**C12orf29 chromosome 12 open reading frame 29, Homo sapiens**

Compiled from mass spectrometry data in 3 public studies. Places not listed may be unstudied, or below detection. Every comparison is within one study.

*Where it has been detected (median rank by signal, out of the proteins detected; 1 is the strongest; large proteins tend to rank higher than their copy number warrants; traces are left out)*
K562 cells — #4300 of 8100 (1 study)
HCT116 cells — #4400 of 8300 (1 study)
NALM-6 cells — #4900 of 8100 (1 study)

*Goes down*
IFN-γ (48 h) vs no IFN-γ, both with negative control siRNA [human NCI-H1944 lung adenocarcinoma cells]: 1.3x (n=3)